## Exosome complex component RRP43 (EXOSC8) in Homo sapiens (entries 1 to 219 of 657)

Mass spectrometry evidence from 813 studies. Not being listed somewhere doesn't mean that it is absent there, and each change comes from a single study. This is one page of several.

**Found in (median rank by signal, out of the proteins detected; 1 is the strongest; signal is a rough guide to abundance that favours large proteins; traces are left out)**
conventional CD4+ T cells | rank 560 of 3000 (1 study)
IMR-90 cells | rank 1000 of 7500 (1 study)
neural progenitor cells | rank 1300 of 7300 (3 studies, 750 to 2100)
SK-MEL-147 cells | rank 1400 of 8000 (1 study)
neural stem cells | rank 1500 of 8400 (2 studies, 920 to 2000)
OPM-2 cells | rank 1500 of 8100 (1 study)
LUHMES cells | rank 1100 of 4700 (2 studies, 1100 to 1200)
imBMEP-A cells | rank 990 of 3500 (1 study)
PSN1 cells | rank 1600 of 8900 (1 study)
Flp-In T-REx 293 cells | rank 1500 of 8300 (1 study)
HEK293T cells (Homo sapiens with Severe acute respiratory syndrome coronavirus 2) | rank 1200 of 5200 (1 study)
mobilized peripheral blood CD34+ cells | rank 1600 of 8300 (1 study)
iPSC-derived endothelial cells | rank 1400 of 6700 (1 study)
MFM223 and MDA-MB-231 cells | rank 1400 of 6900 (1 study)
LP-1 cells | rank 1600 of 8100 (1 study)
induced pluripotent stem cells | rank 1500 of 7300 (18 studies, middle half 1200 to 1700)
embryoid bodies | rank 1500 of 7200 (1 study)
HMC3 cells | rank 1600 of 8100 (2 studies, 1200 to 2100)
leukemic stem/progenitor cells | rank 1600 of 7800 (1 study)
MelJuSo cells | rank 1300 of 5000 (2 studies, 890 to 1700)
Merkel cell carcinoma xenograft tumor (Homo sapiens with Mus musculus) | rank 1900 of 11000 (1 study)
double-positive cells | rank 1400 of 5800 (1 study)
BLM cells | rank 1700 of 7700 (1 study)
neurons | rank 1400 of 5800 (1 study)
melanoma cells | rank 1700 of 7400 (1 study)
blastocyst | rank 1500 of 5800 (1 study)
lymphoma cell lines | rank 1900 of 9100 (1 study)
embryonic stem cells | rank 1600 of 7100 (6 studies, 1300 to 2000)
hematopoietic stem cells | rank 1200 of 3500 (1 study)
nasal epithelium ALI culture (Homo sapiens with Severe acute respiratory syndrome coronavirus 2) | rank 1300 of 4300 (1 study)
A431 cells | rank 1600 of 6200 (4 studies, 1400 to 2100)
K562 cells | rank 1600 of 5900 (23 studies, middle half 1200 to 1900)
SW480 cells | rank 1700 of 6700 (8 studies, middle half 1500 to 2000)
regulatory T cells | rank 1100 of 3100 (1 study)
RPMI-8226 cells | rank 1600 of 6200 (2 studies, 1500 to 1700)
KM12SM cells | rank 1700 of 6700 (1 study)
RKO cells | rank 1500 of 5600 (8 studies, middle half 1400 to 1700)
nasal epithelium ALI culture | rank 1400 of 4300 (1 study)
trophectoderm-like cells | rank 1900 of 8600 (1 study)
H1299 cells | rank 1800 of 7300 (3 studies, 1000 to 2700)
iPS cells | rank 1200 of 3400 (5 studies, 940 to 2700)
SF188 cells | rank 1100 of 2800 (1 study)
A2780 cells | rank 1800 of 7300 (3 studies, 1600 to 2000)
SW620 cells | rank 1700 of 6500 (5 studies, 1600 to 2100)
MOLM-13 cells | rank 1600 of 5800 (3 studies, 600 to 2300)
HAP1 cells | rank 1800 of 7000 (12 studies, middle half 1600 to 2100)
H460 cells | rank 1500 of 4800 (2 studies, 1100 to 1900)
KYSE-270 cells | rank 1900 of 8300 (1 study)
Huh7 cells | rank 1800 of 7400 (9 studies, middle half 1700 to 2400)
H9 embryonic stem cells | rank 1500 of 4600 (1 study)
LN-229 cells | rank 1200 of 2900 (1 study)
Ewing sarcoma xenograft tumors (Homo sapiens with Mus musculus) | rank 1600 of 5600 (1 study)
N/TERT-1 keratinocytes | rank 1800 of 6900 (1 study)
pluripotent stem cells | rank 1700 of 5600 (1 study)
BEAS-2B cells | rank 1600 of 5100 (2 studies, 1400 to 1800)
SNU-C5 cells (Homo sapiens with Escherichia coli) | rank 2200 of 9100 (1 study)
MEL202 R625G-DEG cells | rank 2000 of 7900 (1 study)
Flp-In 293 cells | rank 2000 of 7700 (1 study)
HEK293 Flp-In cells | rank 2100 of 8400 (1 study)
1321N1 cells | rank 2400 of 11000 (1 study)
T2 cells | rank 1600 of 4700 (1 study)
KM12C cells | rank 1900 of 6800 (1 study)
JeKo-1 cells | rank 1800 of 5500 (1 study)
AC16 cells | rank 1900 of 6500 (2 studies)
SNU-C5 cells | rank 2100 of 8000 (1 study)
iPSC-derived cardiac cells | rank 2000 of 6800 (1 study)
HL-60 cells | rank 1800 of 5500 (4 studies, 720 to 3100)
ES-2 cells | rank 1600 of 4800 (1 study)
AML cells | rank 1800 of 5800 (4 studies, 1500 to 2900)
MD55A3 cells | rank 2100 of 7700 (1 study)
SK-N-SH cells | rank 1400 of 3300 (1 study)
LS180 cells | rank 2500 of 11000 (1 study)
A673 cells | rank 1900 of 5900 (2 studies, 1700 to 2000)
SCC13 cells | rank 1600 of 4400 (1 study)
A1847 cells | rank 1600 of 4400 (1 study)
Huh7 cells (Homo sapiens with MERS coronavirus) | rank 2000 of 6900 (1 study)
T-REx-293 cells | rank 2000 of 7100 (2 studies, 1400 to 2700)
A375R cells | rank 1800 of 5600 (1 study)
colon cancer cells | rank 1900 of 6100 (1 study)
induced neurons | rank 2000 of 6700 (4 studies, 2000 to 4600)
LS174T cells | rank 1700 of 4700 (2 studies, 1500 to 1800)
SUM159PT cells | rank 1900 of 6000 (4 studies, 1700 to 2400)
CD8+ T cells | rank 1300 of 2900 (1 study)
mammary epithelial and breast cancer cell lines | rank 1600 of 4300 (1 study)
SH-SY5Y cells | rank 2200 of 7500 (13 studies, middle half 2000 to 2700)
glioblastoma cells | rank 2100 of 7200 (3 studies, 2000 to 2800)
HEK293 cells | rank 2000 of 6100 (43 studies, middle half 1600 to 2400)
soleus muscle | rank 1900 of 5800 (1 study)
HMy2.C1R cells | rank 2300 of 7700 (1 study)
1411H cells | rank 1200 of 2100 (1 study)
MIA PaCa-2 cells | rank 2000 of 6100 (9 studies, middle half 1900 to 2600)
OVCAR-8 cells | rank 2100 of 6300 (2 studies, 2000 to 2200)
HaCaT cells (Homo sapiens with Human alphaherpesvirus 1) | rank 2000 of 5800 (1 study)
T24 cells | rank 1700 of 4400 (4 studies, 530 to 2400)
VL-17A cells | rank 2000 of 6100 (1 study)
A549-hACE2 cells (Homo sapiens with Severe acute respiratory syndrome coronavirus 2) | rank 2100 of 6700 (1 study)
CD8+ CAR-T cells | rank 2100 of 6400 (1 study)
NCI-H1975 cells | rank 2300 of 7900 (1 study)
H441 cells | rank 2300 of 7600 (3 studies, 1800 to 2900)
brain microvascular endothelial cells | rank 2000 of 5900 (2 studies, 1800 to 2200)
iPSC-derived midbrain progenitor cells | rank 2100 of 6700 (1 study)
A375 cells | rank 2000 of 6000 (13 studies, middle half 1800 to 2800)
giant cell tumor of bone cells | rank 2200 of 7000 (1 study)
SK-N-SH cells (Homo sapiens with Japanese encephalitis virus) | rank 1500 of 3200 (1 study)
B cells | rank 1800 of 4900 (2 studies, 1400 to 2300)
HepG2 cells | rank 2100 of 6400 (18 studies, middle half 1900 to 2800)
HEK293T cells | rank 2000 of 5600 (37 studies, middle half 1400 to 2300)
MV4-11 cells | rank 2100 of 6300 (6 studies, 1300 to 3200)
A549-ACE2 cells | rank 2000 of 5700 (3 studies, 1500 to 3300)
A549-hACE2 cells | rank 2200 of 6700 (1 study)
MCF10A cells | rank 2200 of 6800 (6 studies, 1800 to 3800)
KMS-34 cells | rank 1800 of 4700 (1 study)
LNCaP cells | rank 2100 of 6300 (5 studies, 2000 to 3600)
MNT-1 cells | rank 2000 of 5800 (2 studies, 1900 to 2200)
DAOY cells | rank 2100 of 5900 (2 studies, 1500 to 2600)
HBLAK cells | rank 1300 of 2400 (1 study)
Jurkat cells | rank 2200 of 6300 (16 studies, middle half 1800 to 2700)
SK-N-BE(2) cells | rank 2200 of 6600 (2 studies, 2000 to 2400)
HMEC-1 cells | rank 1600 of 3300 (1 study)
Panc 10.05 cells | rank 2000 of 5500 (1 study)
TIG-3 cells | rank 2200 of 6700 (1 study)
osteosarcoma cells | rank 2300 of 7100 (1 study)
JHOC-5 cells | rank 2300 of 6900 (2 studies)
SKM-1 cells | rank 2100 of 6000 (1 study)
colon organoids | rank 2400 of 7500 (1 study)
skin tumor | rank 2200 of 6500 (1 study)
HCT116 cells | rank 2100 of 5700 (29 studies, middle half 1900 to 2400)
SK-N-SH cells (Homo sapiens with West Nile virus) | rank 1600 of 3200 (1 study)
hTERT RPE-1 cells | rank 2400 of 7100 (3 studies, 2100 to 2600)
MOLT-4 cells | rank 2100 of 5600 (2 studies, 1900 to 2300)
AML blasts | rank 2100 of 5800 (2 studies, 1800 to 2500)
OECM-1 cells | rank 2300 of 6700 (1 study)
OCI-AML2 cells | rank 2000 of 5200 (2 studies, 1700 to 2400)
DU145 cells | rank 2200 of 6200 (2 studies, 1900 to 2500)
SU.86.86 cells | rank 2500 of 7900 (1 study)
A549-ACE2 cells (Homo sapiens with Severe acute respiratory syndrome coronavirus 2) | rank 2100 of 5700 (3 studies, 1600 to 3200)
CD34+ hematopoietic stem/progenitor cells | rank 2400 of 7000 (1 study)
NCI-H1568 cells | rank 2400 of 7200 (1 study)
NCI-H292 cells | rank 2200 of 6000 (1 study)
Kasumi-1 cells | rank 1900 of 4500 (3 studies, 1700 to 2400)
HUVEC-CS cells | rank 2200 of 5900 (1 study)
HaCaT cells | rank 2200 of 5800 (5 studies, 1400 to 2600)
THP-1 cells | rank 2100 of 5500 (14 studies, middle half 1900 to 2800)
U251 cells | rank 2100 of 5400 (3 studies, 1500 to 2800)
A549 cells (Homo sapiens with Influenza A virus) | rank 2400 of 7100 (4 studies, 2100 to 2900)
IGROV1 cells | rank 2000 of 5200 (1 study)
B-ALL cells | rank 1200 of 1800 (1 study)
iPSC-derived midbrain dopaminergic neurons | rank 2400 of 6800 (2 studies, 2300 to 2400)
WM-266-4 cells | rank 1400 of 2500 (1 study)
LS1034 cells | rank 2600 of 7900 (1 study)
HT-1080 cells | rank 2000 of 5000 (5 studies, 1700 to 2100)
SW1990 cells | rank 2400 of 7000 (1 study)
SK-MEL-28 cells | rank 3000 of 11000 (1 study)
RS4;11 cells | rank 2200 of 5800 (1 study)
ovarian clear cell carcinoma cells | rank 2300 of 6100 (1 study)
induced hepatocytes | rank 2200 of 5900 (1 study)
HEL cells | rank 2100 of 5500 (1 study)
Huh7 cells (Homo sapiens with Severe acute respiratory syndrome coronavirus 2) | rank 2500 of 7600 (1 study)
T-ALL cells | rank 2500 of 7500 (1 study)
Huh7 cells (Homo sapiens with SARS coronavirus) | rank 2400 of 6500 (1 study)
SIG-M5 cells | rank 2200 of 5800 (1 study)
CD4+ T cells | rank 2600 of 7700 (2 studies, 2200 to 3000)
EGI-1 cells | rank 2200 of 5800 (1 study)
umbilical vein endothelial cells | rank 2300 of 6200 (2 studies, 1900 to 2800)
stem cell-derived cerebral organoids | rank 2200 of 5600 (1 study)
pancreatic stellate cells | rank 1900 of 4200 (1 study)
foreskin fibroblasts | rank 2500 of 7200 (1 study)
293T cells (Homo sapiens with Severe acute respiratory syndrome coronavirus 2) | rank 2600 of 7600 (1 study)
SNU-387 cells | rank 2400 of 6300 (2 studies, 2000 to 2800)
MM.1S cells | rank 2300 of 5900 (7 studies, 1400 to 3000)
fibroblasts (Homo sapiens with Human betaherpesvirus 5) | rank 2500 of 6900 (1 study)
brain organoids (Homo sapiens with Oropouche virus) | rank 2200 of 5200 (1 study)
SD-1 cells | rank 2300 of 5700 (1 study)
aortic endothelial cells | rank 2800 of 8600 (1 study)
CD34+ bone marrow cells | rank 1900 of 4100 (1 study)
brain endothelial cells | rank 2800 of 8500 (1 study)
cultured breast cell line | rank 2500 of 6900 (1 study)
colorectal tumor | rank 3000 of 10000 (1 study)
glioblastoma primary cells | rank 1700 of 3200 (1 study)
KG-1 cells | rank 2300 of 6000 (1 study)
SKOV3-IP1 cells | rank 2400 of 6300 (1 study)
Patu-T cells | rank 1600 of 2800 (1 study)
MCF-7 cells | rank 2400 of 6400 (20 studies, middle half 1900 to 2800)
EOL-1 cells | rank 2300 of 5900 (1 study)
CD4+CCR6+ T cells | rank 2100 of 5000 (1 study)
1BR3-hTERT cells | rank 2600 of 7400 (1 study)
prostate cancer cells | rank 2800 of 8400 (2 studies, 2700 to 2800)
RPE1 cells | rank 2200 of 5100 (2 studies, 1100 to 3300)
A549 cells (Homo sapiens with Human adenovirus C serotype 5) | rank 2300 of 5600 (1 study)
AMO-1 cells | rank 1900 of 3900 (2 studies, 1000 to 2800)
UM-UC-3 cells | rank 2000 of 4100 (2 studies, 1700 to 2200)
SK-N-BE(2) cells (Homo sapiens with Human alphaherpesvirus 3) | rank 2300 of 5600 (1 study)
U-87 MG cells | rank 2700 of 7900 (2 studies, 2500 to 2900)
MO3.13 cells | rank 1700 of 3200 (1 study)
NALM-6 cells | rank 2800 of 8100 (1 study)
gastric cancer cell lines | rank 2700 of 7500 (1 study)
HT-29 cells | rank 2800 of 8300 (4 studies, 1700 to 3300)
SW1463 cells | rank 2900 of 8600 (1 study)
iPSC-derived neural cells | rank 2800 of 8300 (1 study)
HFFF-TERT fibroblasts | rank 2600 of 6900 (2 studies, 1900 to 3300)
bone marrow mesenchymal stem cells | rank 2600 of 7100 (1 study)
SaOS-2 cells | rank 2600 of 7000 (1 study)
neural stem cell spheroids | rank 1600 of 2600 (1 study)
DKFZ-BT40 cells | rank 2300 of 5600 (1 study)
HFFF-TERT fibroblasts (Homo sapiens with Vaccinia virus) | rank 2600 of 6900 (2 studies, 1900 to 3300)
neuroepithelial stem cells | rank 1800 of 3200 (1 study)
KG-1a cells | rank 2400 of 6000 (1 study)
A549 cells (Homo sapiens with Severe acute respiratory syndrome coronavirus 2) | rank 2400 of 6000 (2 studies, 2100 to 2700)
lung adenocarcinoma cells | rank 2700 of 7100 (2 studies, 1000 to 4300)
293T cells | rank 2300 of 5400 (2 studies, 2100 to 2500)
MKN cells | rank 1500 of 2200 (1 study)
liver | rank 2500 of 6300 (4 studies, 1500 to 4500)
VM-Cub-1 cells | rank 1600 of 2400 (1 study)
BE(2)-C cells | rank 2400 of 5400 (2 studies, 1900 to 2800)
DLD-1 cells | rank 2200 of 4600 (7 studies, 1500 to 3100)
Huh7 xenograft tumor (Homo sapiens with Mus musculus) | rank 2100 of 4400 (1 study)
AC16 cells (Homo sapiens with Severe acute respiratory syndrome coronavirus 2) | rank 2100 of 4400 (1 study)
OCI-AML5 cells | rank 2500 of 5900 (1 study)
PANC-1 and stellate cell co-culture | rank 1500 of 2200 (1 study)